# Art4 (Ecto-ADP-ribosyltransferase 4), Mus musculus [Q9CRA0]

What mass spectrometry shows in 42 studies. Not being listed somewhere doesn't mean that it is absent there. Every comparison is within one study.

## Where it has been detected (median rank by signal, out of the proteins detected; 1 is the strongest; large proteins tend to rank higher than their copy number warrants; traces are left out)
- superior mesenteric artery | no. 460 of 2400 (1 study)
- thoracic aorta | no. 1500 of 7900 (1 study)
- aortic root | no. 1300 of 2400 (1 study)
- lung | no. 2400 of 6400 (8 studies, middle half 1700 to 3000)
- aorta | no. 2400 of 4600 (2 studies, 2000 to 2700)
- ovary | no. 3300 of 6900 (2 studies, 3200 to 3400)
- kidney | no. 3600 of 8100 (2 studies, 1900 to 5300)
- cardiomyocytes | no. 3200 of 5800 (2 studies, 2500 to 4000)
- liver | no. 3400 of 6400 (13 studies, middle half 3000 to 4400)
- sciatic nerve | no. 3700 of 7000 (3 studies, 2700 to 4400)
- right ventricle | no. 3100 of 4800 (2 studies, 2900 to 3300)
- thymus | no. 4100 of 7900 (2 studies, 4000 to 4100)
- left ventricle | no. 3200 of 4700 (2 studies)
- spleen | no. 4600 of 8800 (2 studies, 4100 to 5200)
- cardiac outflow tract | no. 4400 of 6200 (1 study)

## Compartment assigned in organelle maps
- plasma membrane | liver

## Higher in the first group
- Western diet with sugar water vs low-fat control diet — liver of adult male B6129SF1/J mice — 1.7-fold (n=10)
- hepatocyte-specific Atg7 knockout vs control — cytoplasmic fraction of livers from 3-month-old C57BL/6 mice — 6.3-fold
- hepatocyte Atg7 knockout with p62 S351A vs control — cytoplasmic fraction of livers from 3-month-old C57BL/6 mice — 7.8-fold

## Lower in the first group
- lanifibranor (30 mg/kg, 21 days) vs vehicle — liver of female Lal-/- (lysosomal acid lipase-deficient) mice — 1.8-fold (n=4)
- chronic hypoxia vs standard chow diet (normoxia) — right ventricle of adult mice — 2-fold (n=4)
- spared nerve injury vs sham surgery, 14 days after — sciatic nerve of 4-week-old female mice — 1.7-fold (n=5)
- 4 weeks vs 1 week of age — spleen of C57BL/6J mice — 1.7-fold (n=10)

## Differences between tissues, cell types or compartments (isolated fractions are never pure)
- lung vs liver, ZT7 — Mus musculus nuclear extract — quantified only in Lung ZT7 (n=3)
- lung vs liver, ZT10 — Mus musculus nuclear extract — quantified only in Lung ZT10 (n=3)